## HOC1 (Putative glycosyltransferase HOC1), Saccharomyces cerevisiae [P47124]

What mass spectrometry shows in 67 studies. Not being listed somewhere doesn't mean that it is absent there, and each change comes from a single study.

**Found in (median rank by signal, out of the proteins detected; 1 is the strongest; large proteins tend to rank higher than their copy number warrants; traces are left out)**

cultured cells	rank 1400 of 3400 (56 studies, middle half 1200 to 1600)

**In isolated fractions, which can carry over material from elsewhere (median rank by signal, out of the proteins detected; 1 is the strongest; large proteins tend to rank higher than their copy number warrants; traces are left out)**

cultured cells, 12,000 g pellet	rank 380 of 3600 (1 study)
cultured cells, 24,000 g pellet	rank 380 of 3400 (1 study)
cultured cells, vacuoles	rank 480 of 2100 (1 study)
cultured cells, vacuolar membrane	rank 560 of 2600 (1 study)
cultured cells, ER membranes, Rtn1 immunoisolation	rank 530 of 2300 (1 study)
cultured cells, 6,000 g pellet	rank 710 of 4000 (1 study)
cultured cells, ER membranes, Elo3 immunoisolation	rank 550 of 2100 (1 study)
cultured cells, 78,000 g pellet	rank 680 of 2800 (1 study)
cultured cells, carbonate-washed membranes	rank 690 of 2900 (1 study)
cultured cells, mitochondria	rank 770 of 3000 (1 study)
cultured cells, 1,000 g pellet	rank 930 of 3900 (1 study)
cultured cells, nucleus	rank 870 of 3400 (1 study)
cultured cells, insoluble fraction	rank 850 of 3200 (2 studies, 790 to 910)
cultured cells, 3,000 g pellet	rank 980 of 3900 (1 study)

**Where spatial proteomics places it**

Golgi apparatus	yeast cells
golgi apparatus	yeast cells

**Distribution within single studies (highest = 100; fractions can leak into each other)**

fractions of cultured cells: ER membranes, Rtn1 immunoisolation 100, carbonate-washed membranes 77, crude membranes 32, whole 9
fractions of cultured cells: 12,000 g pellet 100, 24,000 g pellet 88, 6,000 g pellet 65, 3,000 g pellet 49, down to cytosol 1

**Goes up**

2 ug/ml tunicamycin (3 h) vs untreated, in whole-cell homogenate of Saccharomyces cerevisiae (strain SSY122) cells grown in SCD medium: 1.6× (n=3)

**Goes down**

Zeocin vs untreated, in wild-type cells, in chromatin fraction of alpha-factor G1-arrested Saccharomyces cerevisiae cells: 1.5× (n=3)
42 °C for 60 min vs 25 °C, Hsf1-depleted Msn2/4-deleted cells, in Saccharomyces cerevisiae cells: 2.6× (n=3)
37 °C for 60 min vs 25 °C, Hsf1-depleted Msn2/4-deleted cells, in Saccharomyces cerevisiae cells: 1.8× (n=3)
desiccated and rehydrated soluble fraction vs total lysate, in clarified lysate of Saccharomyces cerevisiae BY4742 cells from log-phase culture: 2.5× (n=3)
prior heat shock vs no heat shock, 1 h glucose starvation, in haploid Saccharomyces cerevisiae cells grown in SCD medium: 1.6× (n=4)

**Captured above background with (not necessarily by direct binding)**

His-Hsc82 pull-down vs untagged strain pull-down, in cobalt-affinity pull-downs from UV-irradiated Saccharomyces cerevisiae W303 cells: 3× (n=3)
ALFA-tagged Lcb1 pull-down vs untagged control pull-down, in anti-ALFA pull-downs from Saccharomyces cerevisiae cells: 2× (n=3)

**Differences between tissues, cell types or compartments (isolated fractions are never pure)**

Elo3-isolated ER membranes vs whole cell lysate, in Saccharomyces cerevisiae cells expressing Elo3 bait grown in SCD complete medium: 15× higher (n=3)
Rtn1-isolated ER membranes vs whole cell lysate, in Saccharomyces cerevisiae cells expressing Rtn1 bait grown in SCD complete medium: 18× higher (n=3)